Arabidopsis thaliana At5g26110 (non-specific serine/threonine protein kinase)

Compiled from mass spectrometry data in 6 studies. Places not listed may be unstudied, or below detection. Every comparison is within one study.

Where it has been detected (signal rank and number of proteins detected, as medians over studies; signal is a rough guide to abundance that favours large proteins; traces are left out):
whole plant; no. 4100 of 7700 (2 studies, 3200 to 5100)
seedling; no. 4000 of 6100 (2 studies, 3900 to 4000)
seed; no. 4600 of 7800 (1 study)

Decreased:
nitrogen starvation vs control with nitrogen, in Arabidopsis thaliana Col-0 plants: 2.5-fold (n=4)
carbon starvation vs control with carbon, in atg5 knockout, in Arabidopsis thaliana plants: 2-fold (n=4)
nitrogen starvation vs control with nitrogen, in atg5 knockout, in Arabidopsis thaliana plants: quantified only in atg5 control (n=4)
carbon starvation vs control with carbon, in atg7 knockout, in Arabidopsis thaliana plants: 1.6-fold (n=4); this study has 2 more such comparisons

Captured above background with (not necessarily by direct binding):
CASP1-TurboID vs cytosolic TurboID, in streptavidin pull-downs from roots of Arabidopsis thaliana seedlings fed biotin: quantified only in CASP1-TurboID (n=3)